# Metabolite changes after lentiviral Noxa knockdown in human cultured cells, negative ion mode

Noxa (PMAIP1) is a BH3-only member of the BCL-2 family that promotes apoptosis mainly by binding and neutralising the survival protein MCL-1. Stable human cell lines carrying a Noxa-targeting shRNA or a control lentivirus were placed in fresh medium, harvested about 18 hours later and extracted in cold methanol. Polar metabolites were measured by reversed-phase LC with quadrupole time-of-flight mass spectrometry in negative ion mode.

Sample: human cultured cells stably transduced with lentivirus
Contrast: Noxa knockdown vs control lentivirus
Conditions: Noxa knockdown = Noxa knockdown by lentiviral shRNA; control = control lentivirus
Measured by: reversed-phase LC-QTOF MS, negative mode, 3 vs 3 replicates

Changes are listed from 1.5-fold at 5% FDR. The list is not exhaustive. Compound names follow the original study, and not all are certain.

Of 148 compounds tested, 10 were higher and 1 lower in “Noxa knockdown” than in “control”.

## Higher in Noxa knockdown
Compound	Fold
3-Hydroxy-3-methylglutaric acid	3.5-fold
Pterin	3.2-fold
N-Acetylmethionine	2.4-fold
Hydroxyphenyllactic acid	2.3-fold
Ophthalmic acid	2.2-fold
Phenyl acetate	2.1-fold
Glycine	2-fold
Biotin	1.8-fold
Hippuric acid	1.7-fold
Pantothenic acid	1.6-fold

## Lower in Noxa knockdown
Name	Fold
Methylmalonic acid	1.8-fold

Ophthalmic acid, a glutathione analogue made by the glutathione synthesis enzymes when 2-aminobutyrate replaces cysteine, rises about twofold, along with biotin, pantothenic acid and several aromatic acids such as hydroxyphenyllactic and hippuric acid. Both lines are stable transduced populations, so some differences could reflect clonal variation as well as loss of Noxa. The three replicates of each line are aliquots taken from a single culture, so they capture measurement rather than biological variation.